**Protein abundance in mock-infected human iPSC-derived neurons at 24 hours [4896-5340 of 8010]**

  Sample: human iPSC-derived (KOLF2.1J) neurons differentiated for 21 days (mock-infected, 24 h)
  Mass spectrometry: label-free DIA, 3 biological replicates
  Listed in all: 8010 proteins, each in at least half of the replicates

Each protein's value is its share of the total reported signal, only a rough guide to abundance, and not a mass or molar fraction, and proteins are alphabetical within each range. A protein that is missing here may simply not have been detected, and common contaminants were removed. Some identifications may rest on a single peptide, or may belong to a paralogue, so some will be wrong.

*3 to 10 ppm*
gene	protein	organism
ABCC4	ATP-binding cassette sub-family C member 4	Homo sapiens
ABCG1	ATP-binding cassette sub-family G member 1	Homo sapiens
ABTB3	Ankyrin repeat- and BTB/POZ domain-containing protein 3	Homo sapiens
ACADS	Short-chain specific acyl-CoA dehydrogenase, mitochondrial	Homo sapiens
ACTR6	Actin-related protein 6	Homo sapiens
ADGRB2/ADGRB3	Adhesion G protein-coupled receptor B2	Homo sapiens
AFG2A	ATPase family gene 2 protein homolog A	Homo sapiens
AK4	Adenylate kinase 4, mitochondrial	Homo sapiens
AKAP17A	A-kinase anchor protein 17A	Homo sapiens
ALG6	Dolichyl pyrophosphate Man9GlcNAc2 alpha-1,3-glucosyltransferase	Homo sapiens
APAF1	Apoptotic protease-activating factor 1	Homo sapiens
ARB2A	Cotranscriptional regulator ARB2A	Homo sapiens
ARHGAP36	Rho GTPase-activating protein 36	Homo sapiens
ARHGEF17	Rho guanine nucleotide exchange factor 17	Homo sapiens
ARHGEF4	Rho guanine nucleotide exchange factor 4	Homo sapiens
ARHGEF6	Rho guanine nucleotide exchange factor 6	Homo sapiens
ARL5B	ADP-ribosylation factor-like protein 5B	Homo sapiens
ATAD3B	ATPase family AAA domain-containing protein 3B	Homo sapiens
ATG2A	Autophagy-related protein 2 homolog A	Homo sapiens
ATP11A	Phospholipid-transporting ATPase IH	Homo sapiens
ATP11B	Phospholipid-transporting ATPase IF	Homo sapiens
B3GALNT1	UDP-GalNAc:beta-1,3-N-acetylgalactosaminyltransferase 1	Homo sapiens
BCL7C	B-cell CLL/lymphoma 7 protein family member C	Homo sapiens
BIRC2	Baculoviral IAP repeat-containing protein 2	Homo sapiens
BLTP1	Bridge-like lipid transfer protein family member 1	Homo sapiens
BOD1L1	Biorientation of chromosomes in cell division protein 1-like 1	Homo sapiens
BRAT1	Integrator complex assembly factor BRAT1	Homo sapiens
C12orf57	Protein C10	Homo sapiens
C17orf75	Protein Njmu-R1	Homo sapiens
C2orf49	Ashwin	Homo sapiens
C7orf25	UPF0415 protein C7orf25	Homo sapiens
C8orf33	UPF0488 protein C8orf33	Homo sapiens
CACNG2	Voltage-dependent calcium channel gamma-2 subunit	Homo sapiens
CACNG4	Voltage-dependent calcium channel gamma-4 subunit	Homo sapiens
CAMK1	Calcium/calmodulin-dependent protein kinase type 1	Homo sapiens
CASP9	Caspase-9	Homo sapiens
CBR4	3-oxoacyl-[acyl-carrier-protein] reductase	Homo sapiens
CCDC12	Coiled-coil domain-containing protein 12	Homo sapiens
CCDC9	Coiled-coil domain-containing protein 9	Homo sapiens
CCP110	Centriolar coiled-coil protein of 110 kDa	Homo sapiens
CDC40	Pre-mRNA-processing factor 17	Homo sapiens
CERS2	Ceramide synthase 2	Homo sapiens
CES1	Liver carboxylesterase 1	Homo sapiens
CHD3	Chromodomain-helicase-DNA-binding protein 3	Homo sapiens
CHKB	Choline/ethanolamine kinase	Homo sapiens
CHRNA3	Neuronal acetylcholine receptor subunit alpha-3	Homo sapiens
CIAO2A	Cytosolic iron-sulfur assembly component 2A	Homo sapiens
CIAO3	Cytosolic iron-sulfur assembly component 3	Homo sapiens
CLSTN1	Calsyntenin-1	Homo sapiens
CLSTN2	Calsyntenin-2	Homo sapiens
CLYBL	Citramalyl-CoA lyase, mitochondrial	Homo sapiens
CMPK2	UMP-CMP kinase 2, mitochondrial	Homo sapiens
CNOT6	CCR4-NOT transcription complex subunit 6	Homo sapiens
CNTNAP3B/CNTNAP3/CNTNAP4	Contactin-associated protein-like 3B	Homo sapiens
COMMD3	COMM domain-containing protein 3	Homo sapiens
COQ3	Ubiquinone biosynthesis O-methyltransferase, mitochondrial	Homo sapiens
COQ8A	Atypical kinase COQ8A, mitochondrial	Homo sapiens
COX11	Cytochrome c oxidase assembly protein COX11, mitochondrial	Homo sapiens
COX15	Heme A synthase COX15	Homo sapiens
COX18	Cytochrome c oxidase assembly protein COX18, mitochondrial	Homo sapiens
COX7B	Cytochrome c oxidase subunit 7B, mitochondrial	Homo sapiens
CPNE5/CPNE8	Copine-5	Homo sapiens
CTDP1	RNA polymerase II subunit A C-terminal domain phosphatase	Homo sapiens
CTH	Cystathionine gamma-lyase	Homo sapiens
CUEDC1	CUE domain-containing protein 1	Homo sapiens
CXXC5	CXXC-type zinc finger protein 5	Homo sapiens
CYBC1	Cytochrome b-245 chaperone 1	Homo sapiens
CYP20A1	Cytochrome P450 20A1	Homo sapiens
DCAF1	DDB1- and CUL4-associated factor 1	Homo sapiens
DCAF13	DDB1- and CUL4-associated factor 13	Homo sapiens
DCAF5	DDB1- and CUL4-associated factor 5	Homo sapiens
DCP1B	mRNA-decapping enzyme 1B	Homo sapiens
DCUN1D3	DCN1-like protein 3	Homo sapiens
DDX41	Probable ATP-dependent RNA helicase DDX41	Homo sapiens
DDX52	Probable ATP-dependent RNA helicase DDX52	Homo sapiens
DECR1	2,4-dienoyl-CoA reductase [(3E)-enoyl-CoA-producing], mitochondrial	Homo sapiens
DENND1A	DENN domain-containing protein 1A	Homo sapiens
DFFA	DNA fragmentation factor subunit alpha	Homo sapiens
DGAT1	Diacylglycerol O-acyltransferase 1	Homo sapiens
DGKQ	Diacylglycerol kinase theta	Homo sapiens
DHODH	Dihydroorotate dehydrogenase (quinone), mitochondrial	Homo sapiens
DHRS1	Dehydrogenase/reductase SDR family member 1	Homo sapiens
DHX38	Pre-mRNA-splicing factor ATP-dependent RNA helicase PRP16	Homo sapiens
DIPK1B	Divergent protein kinase domain 1B	Homo sapiens
DNAAF10	Dynein axonemal assembly factor 10	Homo sapiens
DNAJC2	DnaJ homolog subfamily C member 2	Homo sapiens
DOC2B	Double C2-like domain-containing protein beta	Homo sapiens
DOP1A	Protein DOP1A	Homo sapiens
DPH2	2-(3-amino-3-carboxypropyl)histidine synthase subunit 2	Homo sapiens
DPP10	Inactive dipeptidyl peptidase 10	Homo sapiens
DPY30	Protein dpy-30 homolog	Homo sapiens
DYNC2H1	Cytoplasmic dynein 2 heavy chain 1	Homo sapiens
EDEM3	ER degradation-enhancing alpha-mannosidase-like protein 3	Homo sapiens
EHMT2	Histone-lysine N-methyltransferase EHMT2	Homo sapiens
EIF2AK4	eIF-2-alpha kinase GCN2	Homo sapiens
ELFN2/ELFN1	Protein phosphatase 1 regulatory subunit 29	Homo sapiens
ELOA	Elongin-A	Homo sapiens
EMG1	Ribosomal RNA small subunit methyltransferase NEP1	Homo sapiens
ENPP4	Bis(5'-adenosyl)-triphosphatase ENPP4	Homo sapiens
ENTPD6	Ectonucleoside triphosphate diphosphohydrolase 6	Homo sapiens
EP400	E1A-binding protein p400	Homo sapiens
EPAS1	Endothelial PAS domain-containing protein 1	Homo sapiens
EPM2A	Laforin	Homo sapiens
ERCC4	DNA repair endonuclease XPF	Homo sapiens
ERGIC3	Endoplasmic reticulum-Golgi intermediate compartment protein 3	Homo sapiens
ETNK1	Ethanolamine kinase 1	Homo sapiens
EXOC6	Exocyst complex component 6	Homo sapiens
EXOSC1	Exosome complex component CSL4	Homo sapiens
EXT2	Exostosin-2	Homo sapiens
EXTL3	Exostosin-like 3	Homo sapiens
F2R	Proteinase-activated receptor 1	Homo sapiens
F8A1	40-kDa huntingtin-associated protein	Homo sapiens
FAM118B	Protein FAM118B	Homo sapiens
FAM177A1	Protein FAM177A1	Homo sapiens
FAM234A	Protein FAM234A	Homo sapiens
FAR1	Fatty acyl-CoA reductase 1	Homo sapiens
FAT1	Protocadherin Fat 1	Homo sapiens
FAXC	Failed axon connections homolog	Homo sapiens
FCHSD2	F-BAR and double SH3 domains protein 2	Homo sapiens
FLCN	Folliculin	Homo sapiens
FNBP4	Formin-binding protein 4	Homo sapiens
FOXK1/FOXK2	Forkhead box protein K1	Homo sapiens
FSAF1	40S small subunit processome assembly factor 1	Homo sapiens
FXYD6	FXYD domain-containing ion transport regulator 6	Homo sapiens
GALNT11	Polypeptide N-acetylgalactosaminyltransferase 11	Homo sapiens
GALT	Galactose-1-phosphate uridylyltransferase	Homo sapiens
GARNL3	GTPase-activating Rap/Ran-GAP domain-like protein 3	Homo sapiens
GATAD2A	Transcriptional repressor p66-alpha	Homo sapiens
GCAT	2-amino-3-ketobutyrate coenzyme A ligase, mitochondrial	Homo sapiens
GDPGP1	GDP-D-glucose phosphorylase 1	Homo sapiens
GGCX	Vitamin K-dependent gamma-carboxylase	Homo sapiens
gH	Envelope glycoprotein H	Varicella-zoster virus
GOLGA4	Golgin subfamily A member 4	Homo sapiens
GOLGA8B/GOLGA8A	Golgin subfamily A member 8B	Homo sapiens
GPR155	Lysosomal cholesterol signaling protein	Homo sapiens
GPRC5B	G-protein coupled receptor family C group 5 member B	Homo sapiens
GPX7	Glutathione peroxidase 7	Homo sapiens
GRIA2	Glutamate receptor 2	Homo sapiens
GRIK3	Glutamate receptor ionotropic, kainate 3	Homo sapiens
GRK6	G protein-coupled receptor kinase 6	Homo sapiens
GRM3	Metabotropic glutamate receptor 3	Homo sapiens
GRPEL2	GrpE protein homolog 2, mitochondrial	Homo sapiens
GTF2E1	General transcription factor IIE subunit 1	Homo sapiens
GTF3C2	General transcription factor 3C polypeptide 2	Homo sapiens
GUCY1A1	Guanylate cyclase soluble subunit alpha-1	Homo sapiens
GUSB	Beta-glucuronidase	Homo sapiens
HAT1	Histone acetyltransferase type B catalytic subunit	Homo sapiens
HCN2	Potassium/sodium hyperpolarization-activated cyclic nucleotide-gated channel 2	Homo sapiens
HDAC3	Histone deacetylase 3	Homo sapiens
HDAC8	Histone deacetylase 8	Homo sapiens
HEATR6	HEAT repeat-containing protein 6	Homo sapiens
HK2	Hexokinase-2	Homo sapiens
HMBS	Porphobilinogen deaminase	Homo sapiens
HMCES	Abasic site processing protein HMCES	Homo sapiens
HSDL2	Hydroxysteroid dehydrogenase-like protein 2	Homo sapiens
IFT122	Intraflagellar transport protein 122 homolog	Homo sapiens
INF2	Inverted formin-2	Homo sapiens
INPP4B	Inositol polyphosphate 4-phosphatase type II	Homo sapiens
INPP5K	Inositol polyphosphate 5-phosphatase K	Homo sapiens
INSR	Insulin receptor	Homo sapiens
INTS1	Integrator complex subunit 1	Homo sapiens
INTS13	Integrator complex subunit 13	Homo sapiens
INTS5	Integrator complex subunit 5	Homo sapiens
INTS7	Integrator complex subunit 7	Homo sapiens
IP6K1	Inositol hexakisphosphate kinase 1	Homo sapiens
ISCU	Iron-sulfur cluster assembly enzyme ISCU	Homo sapiens
ITGA6	Integrin alpha-6	Homo sapiens
IVNS1ABP	Influenza virus NS1A-binding protein	Homo sapiens
KAT7	Histone acetyltransferase KAT7	Homo sapiens
KCNB2/KCNB1	Potassium voltage-gated channel subfamily B member 2	Homo sapiens
KCND3	A-type voltage-gated potassium channel KCND3	Homo sapiens
KCNJ6	G protein-activated inward rectifier potassium channel 2	Homo sapiens
KCTD8	BTB/POZ domain-containing protein KCTD8	Homo sapiens
KDM1B	Lysine-specific histone demethylase 2	Homo sapiens
KDM5B	Lysine-specific demethylase 5B	Homo sapiens
KDM5C	Lysine-specific demethylase 5C	Homo sapiens
KIAA1586	E3 SUMO-protein ligase KIAA1586	Homo sapiens
KIF26B/KIF26A	Kinesin-like protein KIF26B	Homo sapiens
KIT	Mast/stem cell growth factor receptor Kit	Homo sapiens
KLHDC8B	Kelch domain-containing protein 8B	Homo sapiens
KRR1	KRR1 small subunit processome component homolog	Homo sapiens
LARP4	La-related protein 4	Homo sapiens
LDAF1	Lipid droplet assembly factor 1	Homo sapiens
LEPROTL1	Leptin receptor overlapping transcript-like 1	Homo sapiens
LPP	Lipoma-preferred partner	Homo sapiens
LRBA	Lipopolysaccharide-responsive and beige-like anchor protein	Homo sapiens
LRFN5	Leucine-rich repeat and fibronectin type-III domain-containing protein 5	Homo sapiens
LRP11	Low-density lipoprotein receptor-related protein 11	Homo sapiens
LRP1B	Low-density lipoprotein receptor-related protein 1B	Homo sapiens
LRP8	Low-density lipoprotein receptor-related protein 8	Homo sapiens
LRRC49	Leucine-rich repeat-containing protein 49	Homo sapiens
LYRM4	LYR motif-containing protein 4	Homo sapiens
MAD1L1	Mitotic spindle assembly checkpoint protein MAD1	Homo sapiens
MAD2L1	Mitotic spindle assembly checkpoint protein MAD2A	Homo sapiens
MAD2L2	Mitotic spindle assembly checkpoint protein MAD2B	Homo sapiens
MAGED1	Melanoma-associated antigen D1	Homo sapiens
MAP3K10	Mitogen-activated protein kinase kinase kinase 10	Homo sapiens
MAPK11	Mitogen-activated protein kinase 11	Homo sapiens
MBTPS2	Membrane-bound transcription factor site-2 protease	Homo sapiens
MCM2	DNA replication licensing factor MCM2	Homo sapiens
MCMBP	Mini-chromosome maintenance complex-binding protein	Homo sapiens
MCRIP1	Mapk-regulated corepressor-interacting protein 1	Homo sapiens
MDK	Midkine	Homo sapiens
MED16	Mediator of RNA polymerase II transcription subunit 16	Homo sapiens
MED18	Mediator of RNA polymerase II transcription subunit 18	Homo sapiens
MED23	Mediator of RNA polymerase II transcription subunit 23	Homo sapiens
MED27	Mediator of RNA polymerase II transcription subunit 27	Homo sapiens
MEGF8	Multiple epidermal growth factor-like domains protein 8	Homo sapiens
MEN1	Menin	Homo sapiens
METTL1	tRNA (guanine-N(7)-)-methyltransferase	Homo sapiens
METTL16	RNA N(6)-adenosine-methyltransferase METTL16	Homo sapiens
MEX3D	RNA-binding protein MEX3D	Homo sapiens
MGAT2	Alpha-1,6-mannosyl-glycoprotein 2-beta-N-acetylglucosaminyltransferase	Homo sapiens
MGST2	Microsomal glutathione S-transferase 2	Homo sapiens
MIB1	E3 ubiquitin-protein ligase MIB1	Homo sapiens
MIPEP	Mitochondrial intermediate peptidase	Homo sapiens
MIX23	Protein MIX23	Homo sapiens
MLF2	Myeloid leukemia factor 2	Homo sapiens
MLH1	DNA mismatch repair protein Mlh1	Homo sapiens
MME	Neprilysin	Homo sapiens
MOCS2	Molybdopterin synthase sulfur carrier subunit	Homo sapiens
MORN4	MORN repeat-containing protein 4	Homo sapiens
MPG	DNA-3-methyladenine glycosylase	Homo sapiens
MPHOSPH10	U3 small nucleolar ribonucleoprotein protein MPP10	Homo sapiens
MPHOSPH8	M-phase phosphoprotein 8	Homo sapiens
MPV17L2	Mpv17-like protein 2	Homo sapiens
MRPL30	Large ribosomal subunit protein uL30m	Homo sapiens
MRPL51	Large ribosomal subunit protein mL51	Homo sapiens
MRTFB/MRTFA/MYOCD	Myocardin-related transcription factor B	Homo sapiens
MSANTD2	Myb/SANT-like DNA-binding domain-containing protein 2	Homo sapiens
MSRA	Mitochondrial peptide methionine sulfoxide reductase	Homo sapiens
MTMR12	Myotubularin-related protein 12	Homo sapiens
MUL1	Mitochondrial ubiquitin ligase activator of NFKB 1	Homo sapiens
NADK	NAD kinase	Homo sapiens
NADSYN1	Glutamine-dependent NAD(+) synthetase	Homo sapiens
NAV2	Neuron navigator 2	Homo sapiens
NBN	Nibrin	Homo sapiens
NCAN	Neurocan core protein	Homo sapiens
NCBP2AS2	Protein NCBP2AS2	Homo sapiens
NCKIPSD	NCK-interacting protein with SH3 domain	Homo sapiens
NDUFA3	NADH dehydrogenase [ubiquinone] 1 alpha subcomplex subunit 3	Homo sapiens
NDUFAF6	NADH dehydrogenase (ubiquinone) complex I, assembly factor 6	Homo sapiens
NFKB1	Nuclear factor NF-kappa-B p105 subunit	Homo sapiens
NFYC	Nuclear transcription factor Y subunit gamma	Homo sapiens
NIPBL	Nipped-B-like protein	Homo sapiens
NKAP	NF-kappa-B-activating protein	Homo sapiens
NMNAT1	Nicotinamide/nicotinic acid mononucleotide adenylyltransferase 1	Homo sapiens
NMT2	Glycylpeptide N-tetradecanoyltransferase 2	Homo sapiens
NOCT	Nocturnin	Homo sapiens
NOL10	Nucleolar protein 10	Homo sapiens
NOP16	Nucleolar protein 16	Homo sapiens
NRF1	Nuclear respiratory factor 1	Homo sapiens
NSD3	Histone-lysine N-methyltransferase NSD3	Homo sapiens
NSMCE1	Non-structural maintenance of chromosomes element 1 homolog	Homo sapiens
NTHL1	Endonuclease III-like protein 1	Homo sapiens
NTRK1	High affinity nerve growth factor receptor	Homo sapiens
NUP35	Nucleoporin NUP35	Homo sapiens
NUP62	Nuclear pore glycoprotein p62	Homo sapiens
OARD1	ADP-ribose glycohydrolase OARD1	Homo sapiens
OGFOD1	Prolyl 3-hydroxylase OGFOD1	Homo sapiens
ORC4	Origin recognition complex subunit 4	Homo sapiens
OSCP1	Protein OSCP1	Homo sapiens
OTULINL	Inactive ubiquitin thioesterase OTULINL	Homo sapiens
PALM3	Paralemmin-3	Homo sapiens
PARS2	Probable proline--tRNA ligase, mitochondrial	Homo sapiens
PARVA/PARVB	Alpha-parvin	Homo sapiens
PATZ1	POZ-, AT hook-, and zinc finger-containing protein 1	Homo sapiens
PCBD2	Pterin-4-alpha-carbinolamine dehydratase 2	Homo sapiens
PCIF1	mRNA (2'-O-methyladenosine-N(6)-)-methyltransferase	Homo sapiens
PCP4	Calmodulin regulator protein PCP4	Homo sapiens
PCSK2	Neuroendocrine convertase 2	Homo sapiens
PCTP	Phosphatidylcholine transfer protein	Homo sapiens
PCYT1B	Choline-phosphate cytidylyltransferase B	Homo sapiens
PDCD4	Programmed cell death protein 4	Homo sapiens
PDIA5	Protein disulfide-isomerase A5	Homo sapiens
PELI1	E3 ubiquitin-protein ligase pellino homolog 1	Homo sapiens
PEX14	Peroxisomal membrane protein PEX14	Homo sapiens
PGAM4	Probable phosphoglycerate mutase 4	Homo sapiens
PGK2	Phosphoglycerate kinase 2	Homo sapiens
PHF2	Lysine-specific demethylase PHF2	Homo sapiens
PHF23	PHD finger protein 23	Homo sapiens
PHKA1	Phosphorylase b kinase regulatory subunit alpha, skeletal muscle isoform	Homo sapiens
PHRF1	PHD and RING finger domain-containing protein 1	Homo sapiens
PI4KB	Phosphatidylinositol 4-kinase beta	Homo sapiens
PIK3C2A	Phosphatidylinositol 4-phosphate 3-kinase C2 domain-containing subunit alpha	Homo sapiens
PIK3R2	Phosphatidylinositol 3-kinase regulatory subunit beta	Homo sapiens
PIK3R4	Phosphoinositide 3-kinase regulatory subunit 4	Homo sapiens
PIKFYVE	1-phosphatidylinositol 3-phosphate 5-kinase	Homo sapiens
PKLR	Pyruvate kinase PKLR	Homo sapiens
PLCH2	1-phosphatidylinositol 4,5-bisphosphate phosphodiesterase eta-2	Homo sapiens
PLEKHH3	Pleckstrin homology domain-containing family H member 3	Homo sapiens
PLPPR4	Phospholipid phosphatase-related protein type 4	Homo sapiens
PLSCR3	Phospholipid scramblase 3	Homo sapiens
PNMA8B	Paraneoplastic antigen-like protein 8B	Homo sapiens
POFUT2	GDP-fucose protein O-fucosyltransferase 2	Homo sapiens
PON2	Serum paraoxonase/arylesterase 2	Homo sapiens
POP7	Ribonuclease P protein subunit p20	Homo sapiens
PORCN	Protein-serine O-palmitoleoyltransferase porcupine	Homo sapiens
PPFIBP1/PPFIBP2	Liprin-beta-1	Homo sapiens
PPP1R17	Protein phosphatase 1 regulatory subunit 17	Homo sapiens
PPP1R1C	Protein phosphatase 1 regulatory subunit 1C	Homo sapiens
PPP4R2	Serine/threonine-protein phosphatase 4 regulatory subunit 2	Homo sapiens
PREX1	Phosphatidylinositol 3,4,5-trisphosphate-dependent Rac exchanger 1 protein	Homo sapiens
PRMT8	Protein arginine N-methyltransferase 8	Homo sapiens
PROS1	Vitamin K-dependent protein S	Homo sapiens
PRSS1/TMPRSS13	Serine protease 1	Homo sapiens
PRSS3	Trypsin-3	Homo sapiens
PTPRE	Receptor-type tyrosine-protein phosphatase epsilon	Homo sapiens
R3HCC1L	Coiled-coil domain-containing protein R3HCC1L	Homo sapiens
RABEP2	Rab GTPase-binding effector protein 2	Homo sapiens
RALGAPA2	Ral GTPase-activating protein subunit alpha-2	Homo sapiens
RANBP17	Ran-binding protein 17	Homo sapiens
RAPGEF5	Rap guanine nucleotide exchange factor 5	Homo sapiens
RBBP6	E3 ubiquitin-protein ligase RBBP6	Homo sapiens
RBM28	RNA-binding protein 28	Homo sapiens
RBM45	RNA-binding protein 45	Homo sapiens
RCAN3	Calcipressin-3	Homo sapiens
RCOR3	REST corepressor 3	Homo sapiens
RFC1	Replication factor C subunit 1	Homo sapiens
RFC3	Replication factor C subunit 3	Homo sapiens
RFX2/RFX1/RFX3	DNA-binding protein RFX2	Homo sapiens
RGPD3/RGPD4	RanBP2-like and GRIP domain-containing protein 3	Homo sapiens
RHOQ	Rho-related GTP-binding protein RhoQ	Homo sapiens
RIN1	Ras and Rab interactor 1	Homo sapiens
RMND5A	E3 ubiquitin-protein transferase RMND5A	Homo sapiens
RNF126	E3 ubiquitin-protein ligase RNF126	Homo sapiens
RNF40	E3 ubiquitin-protein ligase BRE1B	Homo sapiens
RNF41	E3 ubiquitin-protein ligase NRDP1	Homo sapiens
RPH3A	Rabphilin-3A	Homo sapiens
RPP30	Ribonuclease P protein subunit p30	Homo sapiens
RPS6KC1	Ribosomal protein S6 kinase delta-1	Homo sapiens
RTN2	Reticulon-2	Homo sapiens
SAMD8	Sphingomyelin synthase-related protein 1	Homo sapiens
SBK1	Serine/threonine-protein kinase SBK1	Homo sapiens
SCML2	Sex comb on midleg-like protein 2	Homo sapiens
SCN2B	Sodium channel regulatory subunit beta-2	Homo sapiens
SCOC	Short coiled-coil protein	Homo sapiens
SDAD1	Protein SDA1 homolog	Homo sapiens
SEC24D	Protein transport protein Sec24D	Homo sapiens
SEMA3D	Semaphorin-3D	Homo sapiens
SEMA4F	Semaphorin-4F	Homo sapiens
SEPHS2	Selenide, water dikinase 2	Homo sapiens
SERPINE2	Glia-derived nexin	Homo sapiens
SGF29	SAGA-associated factor 29	Homo sapiens
SGSM2	Small G protein signaling modulator 2	Homo sapiens
SGSM3	Small G protein signaling modulator 3	Homo sapiens
SGTB	Small glutamine-rich tetratricopeptide repeat-containing protein beta	Homo sapiens
SHC2	SHC-transforming protein 2	Homo sapiens
SIK3	Serine/threonine-protein kinase SIK3	Homo sapiens
SIN3B	Paired amphipathic helix protein Sin3b	Homo sapiens
SIPA1L3	Signal-induced proliferation-associated 1-like protein 3	Homo sapiens
SLC1A3/SLC1A6	Excitatory amino acid transporter 1	Homo sapiens
SLC22A15	Solute carrier family 22 member 15	Homo sapiens
SLC25A26	Mitochondrial S-adenosylmethionine carrier protein	Homo sapiens
SLC25A33	Solute carrier family 25 member 33	Homo sapiens
SLC25A51	Mitochondrial nicotinamide adenine dinucleotide transporter SLC25A51	Homo sapiens
SLC30A6	Zinc transporter 6	Homo sapiens
SLC35F6	Solute carrier family 35 member F6	Homo sapiens
SLC37A3	Sugar phosphate exchanger 3	Homo sapiens
SLC38A7	Sodium-coupled neutral amino acid transporter 7	Homo sapiens
SLC4A1AP	Kanadaptin	Homo sapiens
SLC6A6	Sodium- and chloride-dependent taurine transporter	Homo sapiens
SLC6A9	Sodium- and chloride-dependent glycine transporter 1	Homo sapiens
SMG6	Telomerase-binding protein EST1A	Homo sapiens
SNAP29	Synaptosomal-associated protein 29	Homo sapiens
SNRPC	U1 small nuclear ribonucleoprotein C	Homo sapiens
SORCS1	VPS10 domain-containing receptor SorCS1	Homo sapiens
SPECC1	Cytospin-B	Homo sapiens
SPR	Sepiapterin reductase	Homo sapiens
SREBF2	Sterol regulatory element-binding protein 2	Homo sapiens
SSH1	Protein phosphatase Slingshot homolog 1	Homo sapiens
STMN3	Stathmin-3	Homo sapiens
STXBP6	Syntaxin-binding protein 6	Homo sapiens
SUCLG2	Succinate--CoA ligase [GDP-forming] subunit beta, mitochondrial	Homo sapiens
SURF2	Surfeit locus protein 2	Homo sapiens
SYNGAP1	Ras/Rap GTPase-activating protein SynGAP	Homo sapiens
TANGO6	Transport and Golgi organization protein 6 homolog	Homo sapiens
TATDN3	Deoxyribonuclease TATDN3	Homo sapiens
TBC1D22A	TBC1 domain family member 22A	Homo sapiens
TBC1D25	TBC1 domain family member 25	Homo sapiens
TBC1D9	TBC1 domain family member 9	Homo sapiens
TBPL2/TBP	TATA box-binding protein-like 2	Homo sapiens
TDP1	Tyrosyl-DNA phosphodiesterase 1	Homo sapiens
TDP2	Tyrosyl-DNA phosphodiesterase 2	Homo sapiens
TENM3	Teneurin-3	Homo sapiens
THOC7	THO complex subunit 7	Homo sapiens
THSD7B	Thrombospondin type-1 domain-containing protein 7B	Homo sapiens
TIAM1	Rho guanine nucleotide exchange factor TIAM1	Homo sapiens
TIMM13	Mitochondrial import inner membrane translocase subunit Tim13	Homo sapiens
TMED3	Transmembrane emp24 domain-containing protein 3	Homo sapiens
TMEM143	Transmembrane protein 143	Homo sapiens
TMEM147	BOS complex subunit TMEM147	Homo sapiens
TMEM192	Transmembrane protein 192	Homo sapiens
TMEM214	Transmembrane protein 214	Homo sapiens
TMEM259	Membralin	Homo sapiens
TMEM41A	Transmembrane protein 41A	Homo sapiens
TNS1	Tensin-1	Homo sapiens
TOX4	TOX high mobility group box family member 4	Homo sapiens
TPGS2	Tubulin polyglutamylase complex subunit 2	Homo sapiens
TRAFD1	TRAF-type zinc finger domain-containing protein 1	Homo sapiens
TRIM27	Zinc finger protein RFP	Homo sapiens
TRMT11	tRNA (guanine(10)-N(2))-methyltransferase TRMT11	Homo sapiens
TRMT1L	tRNA (guanine(27)-N(2))-dimethyltransferase	Homo sapiens
TSC22D1	TSC22 domain family protein 1	Homo sapiens
TSR1	Pre-rRNA-processing protein TSR1 homolog	Homo sapiens
TTN/ZC3H13	Titin	Homo sapiens
TTPAL	Alpha-tocopherol transfer protein-like	Homo sapiens
TUBA8	Tubulin alpha-8 chain	Homo sapiens
TXNDC16	Thioredoxin domain-containing protein 16	Homo sapiens
TYW5	tRNA wybutosine-synthesizing protein 5	Homo sapiens
UBAP2	Ubiquitin-associated protein 2	Homo sapiens
UBE2H	Ubiquitin-conjugating enzyme E2 H	Homo sapiens
UBQLN1	Ubiquilin-1	Homo sapiens
UBR2	E3 ubiquitin-protein ligase UBR2	Homo sapiens
UBR5	E3 ubiquitin-protein ligase UBR5	Homo sapiens
UBR7	Putative E3 ubiquitin-protein ligase UBR7	Homo sapiens
UGCG	Ceramide glucosyltransferase	Homo sapiens
ULBP3	UL16-binding protein 3	Homo sapiens
ULK1	Serine/threonine-protein kinase ULK1	Homo sapiens
UNC5B	Netrin receptor UNC5B	Homo sapiens
URI1	Unconventional prefoldin RPB5 interactor 1	Homo sapiens
USP13	Ubiquitin carboxyl-terminal hydrolase 13	Homo sapiens
USP25	Ubiquitin carboxyl-terminal hydrolase 25	Homo sapiens
USP34	Ubiquitin carboxyl-terminal hydrolase 34	Homo sapiens
UTP14A	U3 small nucleolar RNA-associated protein 14 homolog A	Homo sapiens
UTP20	Small subunit processome component 20 homolog	Homo sapiens
UTP3	Something about silencing protein 10	Homo sapiens
VAMP7	Vesicle-associated membrane protein 7	Homo sapiens
VARS2	Valine--tRNA ligase, mitochondrial	Homo sapiens
VPS37A	Vacuolar protein sorting-associated protein 37A	Homo sapiens
VSTM2L	V-set and transmembrane domain-containing protein 2-like protein	Homo sapiens
WDR3	WD repeat-containing protein 3	Homo sapiens
WDR4	tRNA (guanine-N(7)-)-methyltransferase non-catalytic subunit WDR4	Homo sapiens
WDR46	WD repeat-containing protein 46	Homo sapiens
WDR70	WD repeat-containing protein 70	Homo sapiens
WDR75	WD repeat-containing protein 75	Homo sapiens
WDR81	WD repeat-containing protein 81	Homo sapiens
WFIKKN2	WAP, Kazal, immunoglobulin, Kunitz and NTR domain-containing protein 2	Homo sapiens
YEATS4	YEATS domain-containing protein 4	Homo sapiens
YY2/YY1	Transcription factor YY2	Homo sapiens
ZC3HAV1	Zinc finger CCCH-type antiviral protein 1	Homo sapiens
ZCCHC8	Zinc finger CCHC domain-containing protein 8	Homo sapiens
ZFYVE19	Abscission/NoCut checkpoint regulator	Homo sapiens
ZNF618	Zinc finger protein 618	Homo sapiens
ZNRF1	E3 ubiquitin-protein ligase ZNRF1	Homo sapiens